== Drosophila melanogaster Dementin, isoform H (Dmtn) [E1JJ71] ==

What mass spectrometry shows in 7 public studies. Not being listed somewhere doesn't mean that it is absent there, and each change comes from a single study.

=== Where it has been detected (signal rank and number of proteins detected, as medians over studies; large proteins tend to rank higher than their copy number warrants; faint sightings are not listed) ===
- head  #3300 of 5800 (2 studies, 2500 to 4000)
- larva  #3200 of 5100 (2 studies, 3100 to 3300)
- prepupa  #4400 of 6900 (1 study)

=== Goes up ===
- 0 h RPF vs -4 h RPF, in midguts of w1118 Drosophila melanogaster animals: 1.5-fold (n=4)

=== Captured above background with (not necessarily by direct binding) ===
- Golgi Mgat2-TurboID vs cytosolic V5-TurboID labeling, in NeutrAvidin pull-downs of biotinylated proteins from fat body of Drosophila melanogaster larvae 0 h after wing imaginal disc ablation: quantified only in Golgi Mgat2-TurboID (n=3)
- Golgi Mgat2-TurboID vs lacZ without TurboID, in NeutrAvidin pull-downs of biotinylated proteins from fat body of Drosophila melanogaster larvae 0 h after wing imaginal disc ablation: quantified only in Golgi Mgat2-TurboID (n=3)
- Golgi Mgat2-TurboID vs lacZ without TurboID, in NeutrAvidin pull-downs of biotinylated proteins from fat body of non-ablated Drosophila melanogaster larvae, sampled at the 0 h time point: quantified only in Golgi Mgat2-TurboID (n=3)
- Golgi Mgat2-TurboID vs lacZ without TurboID, in NeutrAvidin pull-downs of biotinylated proteins from fat body of non-ablated Drosophila melanogaster larvae, sampled at the 6 h time point: 19-fold (n=3)
- dSTING-MiniTurbo pull-down vs EGFP control, in streptavidin pull-downs of biotinylated proteins from Drosophila S2 cells: 2.2-fold (n=6)